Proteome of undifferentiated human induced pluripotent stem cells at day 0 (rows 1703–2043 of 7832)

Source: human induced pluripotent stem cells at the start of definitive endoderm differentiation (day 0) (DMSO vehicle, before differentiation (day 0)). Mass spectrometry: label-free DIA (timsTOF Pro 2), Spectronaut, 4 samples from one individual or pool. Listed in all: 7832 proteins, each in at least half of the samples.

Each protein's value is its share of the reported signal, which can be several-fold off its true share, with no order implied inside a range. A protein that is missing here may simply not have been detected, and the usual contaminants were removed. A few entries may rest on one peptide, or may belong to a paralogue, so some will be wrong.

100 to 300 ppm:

| gene | name |
| --- | --- |
| ABHD10 | Palmitoyl-protein thioesterase ABHD10, mitochondrial |
| ATP5PB | ATP synthase peripheral stalk subunit b, mitochondrial |
| BCKDHA | 2-oxoisovalerate dehydrogenase subunit alpha, mitochondrial |
| COX7A2 | Cytochrome c oxidase subunit 7A2, mitochondrial |
| CWC27 | Spliceosome-associated protein CWC27 homolog |
| DNAJB6 | DnaJ homolog subfamily B member 6 |
| EML4 | Echinoderm microtubule-associated protein-like 4 |
| ESRP2 | Epithelial splicing regulatory protein 2 |
| EXOC6B | Exocyst complex component 6B |
| FLOT1 | Flotillin-1 |
| HEATR1 | HEAT repeat-containing protein 1 |
| HOGA1 | 4-hydroxy-2-oxoglutarate aldolase, mitochondrial |
| KATNB1 | Katanin p80 WD40 repeat-containing subunit B1 |
| NOB1 | RNA-binding protein NOB1 |
| ORC1 | Origin recognition complex subunit 1 |
| PGM2 | Phosphopentomutase |
| SFRP1 | Secreted frizzled-related protein 1 |
| SRPK1 | SRSF protein kinase 1 |
| TBC1D15 | TBC1 domain family member 15 |
| THUMPD1 | THUMP domain-containing protein 1 |
| UBXN7 | UBX domain-containing protein 7 |
| YTHDF1 | YTH domain-containing family protein 1 |

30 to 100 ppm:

| gene name | protein name |
| --- | --- |
| AARSD1 | Alanyl-tRNA editing protein Aarsd1 |
| ACAD11 | Acyl-CoA dehydrogenase family member 11 |
| ACY1 | Aminoacylase-1 |
| ADAM10 | Disintegrin and metalloproteinase domain-containing protein 10 |
| ADD2 | Beta-adducin |
| ADD3 | Gamma-adducin |
| ADI1 | Acireductone dioxygenase |
| ADNP | Activity-dependent neuroprotector homeobox protein |
| AKR1B1 | Aldo-keto reductase family 1 member B1 |
| ALDH4A1 | Delta-1-pyrroline-5-carboxylate dehydrogenase, mitochondrial |
| ALDH6A1 | Methylmalonate-semialdehyde/malonate-semialdehyde dehydrogenase [acylating], mitochondrial |
| ANAPC2 | Anaphase-promoting complex subunit 2 |
| ANAPC4 | Anaphase-promoting complex subunit 4 |
| ANKHD1 | Ankyrin repeat and KH domain-containing protein 1 |
| ANOS1 | Anosmin-1 |
| ANXA11 | Annexin A11 |
| AP2A2 | AP-2 complex subunit alpha-2 |
| AQR | RNA helicase aquarius |
| ARF6 | ADP-ribosylation factor 6 |
| ARFIP1 | Arfaptin-1 |
| ARHGEF2 | Rho guanine nucleotide exchange factor 2 |
| ARL6IP5 | PRA1 family protein 3 |
| ARSL | Arylsulfatase L |
| ASCC3 | Activating signal cointegrator 1 complex subunit 3 |
| ASMTL | Probable bifunctional dTTP/UTP pyrophosphatase/methyltransferase protein |
| ATAD3A | ATPase family AAA domain-containing protein 3A |
| ATAD3B | ATPase family AAA domain-containing protein 3B |
| ATG3 | Ubiquitin-like-conjugating enzyme ATG3 |
| ATP6AP1 | V-type proton ATPase subunit S1 |
| ATP6V1H | V-type proton ATPase subunit H |
| ATRAID | All-trans retinoic acid-induced differentiation factor |
| BCAM | Basal cell adhesion molecule |
| BRD3 | Bromodomain-containing protein 3 |
| BRIX1 | Ribosome biogenesis protein BRX1 homolog |
| BUD23 | 18S rRNA (guanine-N(7))-methyltransferase |
| CAB39 | Calcium-binding protein 39 |
| CACNA2D1 | Voltage-dependent calcium channel subunit alpha-2/delta-1 |
| CASP3 | Caspase-3 |
| CCDC175 | Coiled-coil domain-containing protein 175 |
| CCNB1 | G2/mitotic-specific cyclin-B1 |
| CD2BP2 | CD2 antigen cytoplasmic tail-binding protein 2 |
| CD9 | CD9 antigen |
| CDH1 | Cadherin-1 |
| CDK11B | Cyclin-dependent kinase 11B |
| CDK4 | Cyclin-dependent kinase 4 |
| CDK5RAP3 | CDK5 regulatory subunit-associated protein 3 |
| CEBPZ | CCAAT/enhancer-binding protein zeta |
| CEP135 | Centrosomal protein of 135 kDa |
| CEP85 | Centrosomal protein of 85 kDa |
| CGN | Cingulin |
| CHCHD3 | MICOS complex subunit MIC19 |
| CHMP4A | Charged multivesicular body protein 4a |
| CHTOP | Chromatin target of PRMT1 protein |
| CLCC1 | Chloride channel CLIC-like protein 1 |
| CLINT1 | Clathrin interactor 1 |
| CMTR1 | Cap-specific mRNA (nucleoside-2'-O-)-methyltransferase 1 |
| CNOT1 | CCR4-NOT transcription complex subunit 1 |
| COPE | Coatomer subunit epsilon |
| COPS6 | COP9 signalosome complex subunit 6 |
| COTL1 | Coactosin-like protein |
| COX4I1 | Cytochrome c oxidase subunit 4 isoform 1, mitochondrial |
| COX5B | Cytochrome c oxidase subunit 5B, mitochondrial |
| CPVL | Probable serine carboxypeptidase CPVL |
| CRTAP | Cartilage-associated protein |
| CSNK1E | Casein kinase I isoform epsilon |
| CSNK2B | Casein kinase II subunit beta |
| CSTF2T | Cleavage stimulation factor subunit 2 tau variant |
| CTPS1 | CTP synthase 1 |
| CUL1 | Cullin-1 |
| CWF19L2 | CWF19-like protein 2 |
| CYB5R3 | NADH-cytochrome b5 reductase 3 |
| CYP26A1 | Cytochrome P450 26A1 |
| DCAF17 | DDB1- and CUL4-associated factor 17 |
| DCK | Deoxycytidine kinase |
| DCTN3 | Dynactin subunit 3 |
| DDAH1 | N(G),N(G)-dimethylarginine dimethylaminohydrolase 1 |
| DDX24 | ATP-dependent RNA helicase DDX24 |
| DDX54 | ATP-dependent RNA helicase DDX54 |
| DHX30 | ATP-dependent RNA helicase DHX30 |
| DIMT1 | Dimethyladenosine transferase |
| DLGAP5 | Disks large-associated protein 5 |
| DNAJB11 | DnaJ homolog subfamily B member 11 |
| DNAJB5 | DnaJ homolog subfamily B member 5 |
| DNAJC11 | DnaJ homolog subfamily C member 11 |
| DNAJC9 | DnaJ homolog subfamily C member 9 |
| DNPEP | Aspartyl aminopeptidase |
| DPP9 | Dipeptidyl peptidase 9 |
| DUSP23 | Dual specificity protein phosphatase 23 |
| DYNC1LI2 | Cytoplasmic dynein 1 light intermediate chain 2 |
| DYNLL1 | Dynein light chain 1, cytoplasmic |
| EFCAB7 | EF-hand calcium-binding domain-containing protein 7 |
| EHD3 | EH domain-containing protein 3 |
| EIF4E2 | Eukaryotic translation initiation factor 4E type 2 |
| ELP2 | Elongator complex protein 2 |
| EMC6 | ER membrane protein complex subunit 6 |
| ENAH | Protein enabled homolog |
| ERLIN1 | Erlin-1 |
| ERO1A | ERO1-like protein alpha |
| FAF1 | FAS-associated factor 1 |
| FAM136A | Protein FAM136A |
| FAM234B | Protein FAM234B |
| FBLN1 | Fibulin-1 |
| FERMT1 | Fermitin family homolog 1 |
| FIS1 | Mitochondrial fission 1 protein |
| FKBP2 | Peptidyl-prolyl cis-trans isomerase FKBP2 |
| FNBP1L | Formin-binding protein 1-like |
| FNBP4 | Formin-binding protein 4 |
| FRG1 | Protein FRG1 |
| GAL | Galanin peptides |
| GAR1 | H/ACA ribonucleoprotein complex subunit 1 |
| GIT2 | ARF GTPase-activating protein GIT2 |
| GLB1 | Beta-galactosidase |
| GLDC | Glycine dehydrogenase (decarboxylating), mitochondrial |
| GLMN | Glomulin |
| GLS | Glutaminase kidney isoform, mitochondrial |
| GMPPA | Mannose-1-phosphate guanylyltransferase regulatory subunit alpha |
| GNAQ | Guanine nucleotide-binding protein G(q) subunit alpha |
| GNL3L | Guanine nucleotide-binding protein-like 3-like protein |
| GNPNAT1 | Glucosamine 6-phosphate N-acetyltransferase |
| GPX4 | Phospholipid hydroperoxide glutathione peroxidase GPX4 |
| GRPEL1 | GrpE protein homolog 1, mitochondrial |
| GRSF1 | G-rich sequence factor 1 |
| GSS | Glutathione synthetase |
| GTF2E1 | General transcription factor IIE subunit 1 |
| GTF2E2 | Transcription initiation factor IIE subunit beta |
| GTF2F2 | General transcription factor IIF subunit 2 |
| GUF1 | Translation factor GUF1, mitochondrial |
| HEBP1 | Heme-binding protein 1 |
| HELLS | Lymphoid-specific helicase |
| HGS | Hepatocyte growth factor-regulated tyrosine kinase substrate |
| HIBADH | 3-hydroxyisobutyrate dehydrogenase, mitochondrial |
| HIBCH | 3-hydroxyisobutyryl-CoA hydrolase, mitochondrial |
| HPCA | Neuron-specific calcium-binding protein hippocalcin |
| HPDL | 4-hydroxyphenylpyruvate dioxygenase-like protein |
| HSDL1 | Inactive hydroxysteroid dehydrogenase-like protein 1 |
| HSPB1 | Heat shock protein beta-1 |
| IK | Protein Red |
| IMP3 | U3 small nucleolar ribonucleoprotein protein IMP3 |
| INPP5F | Phosphatidylinositide phosphatase SAC2 |
| IRF3 | Interferon regulatory factor 3 |
| IRGQ | Immunity-related GTPase family Q protein |
| KIF1A | Kinesin-like protein KIF1A |
| KLHL7 | Kelch-like protein 7 |
| KRT87P | Putative keratin-87 protein |
| LAMTOR1 | Ragulator complex protein LAMTOR1 |
| LANCL1 | Glutathione S-transferase LANCL1 |
| LITAF | Lipopolysaccharide-induced tumor necrosis factor-alpha factor |
| LPP | Lipoma-preferred partner |
| LRRK2 | Leucine-rich repeat serine/threonine-protein kinase 2 |
| LSM12 | Protein LSM12 |
| LYAR | Cell growth-regulating nucleolar protein |
| M6PR | Cation-dependent mannose-6-phosphate receptor |
| MAD2L1 | Mitotic spindle assembly checkpoint protein MAD2A |
| MAD2L2 | Mitotic spindle assembly checkpoint protein MAD2B |
| MAGED2 | Melanoma-associated antigen D2 |
| MAK16 | Protein MAK16 homolog |
| MAP1LC3B2/MAP1LC3B | Microtubule-associated protein 1 light chain 3 beta 2 |
| MAP2K1 | Dual specificity mitogen-activated protein kinase kinase 1 |
| MAP7 | Ensconsin |
| MFGE8 | Lactadherin |
| MKI67 | Proliferation marker protein Ki-67 |
| MMP14 | Matrix metalloproteinase-14 |
| MMS19 | MMS19 nucleotide excision repair protein homolog |
| MPST | 3-mercaptopyruvate sulfurtransferase |
| MRPL18 | Large ribosomal subunit protein uL18m |
| MRPL23 | Large ribosomal subunit protein uL23m |
| MRPL39 | Large ribosomal subunit protein mL39 |
| MRPL43 | Large ribosomal subunit protein mL43 |
| MRPL45 | Large ribosomal subunit protein mL45 |
| MRPS23 | Small ribosomal subunit protein mS23 |
| MTDH | Protein LYRIC |
| MTFP1 | Mitochondrial fission process protein 1 |
| MYL4 | Myosin light chain 4 |
| NAA25 | N-alpha-acetyltransferase 25, NatB auxiliary subunit |
| NCAPD2 | Condensin complex subunit 1 |
| NDUFA12 | NADH dehydrogenase [ubiquinone] 1 alpha subcomplex subunit 12 |
| NDUFAF3 | NADH dehydrogenase [ubiquinone] 1 alpha subcomplex assembly factor 3 |
| NDUFB10 | NADH dehydrogenase [ubiquinone] 1 beta subcomplex subunit 10 |
| NDUFS2 | NADH dehydrogenase [ubiquinone] iron-sulfur protein 2, mitochondrial |
| NDUFV1 | NADH dehydrogenase [ubiquinone] flavoprotein 1, mitochondrial |
| NELFA | Negative elongation factor A |
| NOP10 | H/ACA ribonucleoprotein complex subunit 3 |
| NRDC | Nardilysin |
| NT5DC1 | 5'-nucleotidase domain-containing protein 1 |
| NUDCD3 | NudC domain-containing protein 3 |
| NUDT4 | Diphosphoinositol polyphosphate phosphohydrolase 2 |
| NUP133 | Nuclear pore complex protein Nup133 |
| NUP85 | Nuclear pore complex protein Nup85 |
| NYNRIN | Protein NYNRIN |
| OGDH | 2-oxoglutarate dehydrogenase complex component E1 |
| P3H1 | Prolyl 3-hydroxylase 1 |
| P4HA1 | Prolyl 4-hydroxylase subunit alpha-1 |
| PABPN1 | Polyadenylate-binding protein 2 |
| PBRM1 | Protein polybromo-1 |
| PCM1 | Pericentriolar material 1 protein |
| PCMT1 | Protein-L-isoaspartate(D-aspartate) O-methyltransferase |
| PCNX3 | Pecanex-like protein 3 |
| PCYOX1 | Prenylcysteine oxidase 1 |
| PDCD2L | Programmed cell death protein 2-like |
| PDCD4 | Programmed cell death protein 4 |
| PDE12 | 2',5'-phosphodiesterase 12 |
| PDLIM5 | PDZ and LIM domain protein 5 |
| PDS5A | Sister chromatid cohesion protein PDS5 homolog A |
| PES1 | Pescadillo homolog |
| PLBD2 | Putative phospholipase B-like 2 |
| PLCG1 | 1-phosphatidylinositol 4,5-bisphosphate phosphodiesterase gamma-1 |
| POLA1 | DNA polymerase alpha catalytic subunit |
| POLR1C | DNA-directed RNA polymerases I and III subunit RPAC1 |
| POLR1D | DNA-directed RNA polymerases I and III subunit RPAC2 |
| POLR2G | DNA-directed RNA polymerase II subunit RPB7 |
| POLRMT | DNA-directed RNA polymerase, mitochondrial |
| PPIG | Peptidyl-prolyl cis-trans isomerase G |
| PPP2R5C | Serine/threonine-protein phosphatase 2A 56 kDa regulatory subunit gamma isoform |
| PPP6C | Serine/threonine-protein phosphatase 6 catalytic subunit |
| PPWD1 | Peptidylprolyl isomerase domain and WD repeat-containing protein 1 |
| PRIM2 | DNA primase large subunit |
| PRKCI | Protein kinase C iota type |
| PRPF38B | Pre-mRNA-splicing factor 38B |
| PRPS1 | Ribose-phosphate pyrophosphokinase 1 |
| PRRC2A | Protein PRRC2A |
| PTK2 | Focal adhesion kinase 1 |
| PTK7 | Inactive tyrosine-protein kinase 7 |
| PTMS | Parathymosin |
| PUM1 | Pumilio homolog 1 |
| PUS1 | Pseudouridylate synthase 1 homolog |
| PYM1 | Partner of Y14 and mago |
| QDPR | Dihydropteridine reductase |
| RAB13 | Ras-related protein Rab-13 |
| RAB21 | Ras-related protein Rab-21 |
| RAMAC | RNA guanine-N7 methyltransferase activating subunit |
| RAVER1 | Ribonucleoprotein PTB-binding 1 |
| RBM22 | Pre-mRNA-splicing factor RBM22 |
| RHOT2 | Mitochondrial Rho GTPase 2 |
| RNPEP | Aminopeptidase B |
| RP9 | Retinitis pigmentosa 9 protein |
| RPIA | Ribose-5-phosphate isomerase |
| RPL36AL | Ribosomal protein eL42-like |
| RPRD1B | Regulation of nuclear pre-mRNA domain-containing protein 1B |
| RRP1B | Ribosomal RNA processing protein 1 homolog B |
| RRP9 | U3 small nucleolar RNA-interacting protein 2 |
| SALL3 | Sal-like protein 3 |
| SCAF4 | SR-related and CTD-associated factor 4 |
| SCP2 | Sterol carrier protein 2 |
| SDCBP | Syntenin-1 |
| SEC11A | Signal peptidase complex catalytic subunit SEC11A |
| SEC24A | Protein transport protein Sec24A |
| SEC61G | Protein transport protein Sec61 subunit gamma |
| SEMA6A | Semaphorin-6A |
| SEPTIN10 | Septin-10 |
| SGPL1 | Sphingosine-1-phosphate lyase 1 |
| SH3BGRL3 | SH3 domain-binding glutamic acid-rich-like protein 3 |
| SH3PXD2B | SH3 and PX domain-containing protein 2B |
| SHMT1 | Serine hydroxymethyltransferase, cytosolic |
| SIN3A | Paired amphipathic helix protein Sin3a |
| SKIC3 | Superkiller complex protein 3 |
| SLBP | Histone RNA hairpin-binding protein |
| SLC38A7 | Sodium-coupled neutral amino acid transporter 7 |
| SLC7A1 | High affinity cationic amino acid transporter 1 |
| SLC7A5 | Large neutral amino acids transporter small subunit 1 |
| SMARCC2 | SWI/SNF complex subunit SMARCC2 |
| SMARCD1 | SWI/SNF-related matrix-associated actin-dependent regulator of chromatin subfamily D member 1 |
| SMARCD2 | SWI/SNF-related matrix-associated actin-dependent regulator of chromatin subfamily D member 2 |
| SMIM20 | Small integral membrane protein 20 |
| SMS | Spermine synthase |
| SNRPC | U1 small nuclear ribonucleoprotein C |
| SNX3 | Sorting nexin-3 |
| SORL1 | Sortilin-related receptor |
| SPATS2L | SPATS2-like protein |
| SPIN1 | Spindlin-1 |
| SPINT1 | Kunitz-type protease inhibitor 1 |
| SPOUT1 | 28S rRNA (uridine-N(3))-methyltransferase |
| SRP19 | Signal recognition particle 19 kDa protein |
| SRP72 | Signal recognition particle subunit SRP72 |
| SRPK2 | SRSF protein kinase 2 |
| SSNA1 | Microtubule nucleation factor SSNA1 |
| STRBP | Spermatid perinuclear RNA-binding protein |
| STRN3 | Striatin-3 |
| STX7 | Syntaxin-7 |
| SUPT5H | Transcription elongation factor SPT5 |
| SURF4 | Surfeit locus protein 4 |
| SYMPK | Symplekin |
| TAF1 | Transcription initiation factor TFIID subunit 1 |
| TAF15 | TATA-binding protein-associated factor 2N |
| TEX10 | Testis-expressed protein 10 |
| THYN1 | Thymocyte nuclear protein 1 |
| TIAL1 | Nucleolysin TIAR |
| TKFC | Triokinase/FMN cyclase |
| TM9SF2 | Transmembrane 9 superfamily member 2 |
| TM9SF4 | Transmembrane 9 superfamily member 4 |
| TMED4 | Transmembrane emp24 domain-containing protein 4 |
| TMEM43 | Transmembrane protein 43 |
| TRIP6 | Thyroid receptor-interacting protein 6 |
| TRMT112 | Multifunctional methyltransferase subunit TRM112-like protein |
| TSEN54 | tRNA-splicing endonuclease subunit Sen54 |
| TSPAN31 | Tetraspanin-31 |
| UBA3 | NEDD8-activating enzyme E1 catalytic subunit |
| UBA6 | Ubiquitin-like modifier-activating enzyme 6 |
| UBE2D1 | Ubiquitin-conjugating enzyme E2 D1 |
| UBE2H | Ubiquitin-conjugating enzyme E2 H |
| UBE2R2 | Ubiquitin-conjugating enzyme E2 R2 |
| UFC1 | Ubiquitin-fold modifier-conjugating enzyme 1 |
| UHRF1 | E3 ubiquitin-protein ligase UHRF1 |
| UQCR11 | Cytochrome b-c1 complex subunit 10 |
| UTP6 | U3 small nucleolar RNA-associated protein 6 homolog |
| VASP | Vasodilator-stimulated phosphoprotein |
| VKORC1 | Vitamin K epoxide reductase complex subunit 1 |
| VPS33A | Vacuolar protein sorting-associated protein 33A |
| WASHC5 | WASH complex subunit 5 |
| WDR12 | Ribosome biogenesis protein WDR12 |
| WDR5 | WD repeat-containing protein 5 |
| XPOT | Exportin-T |
| YTHDC1 | YTH domain-containing protein 1 |
| YTHDF3 | YTH domain-containing family protein 3 |
| ZBTB21 | Zinc finger and BTB domain-containing protein 21 |
| ZC3H4 | Zinc finger CCCH domain-containing protein 4 |
| ZCCHC8 | Zinc finger CCHC domain-containing protein 8 |
| ZFR | Zinc finger RNA-binding protein |
| ZIC2 | Zinc finger protein ZIC 2 |
| ZPR1 | Zinc finger protein ZPR1 |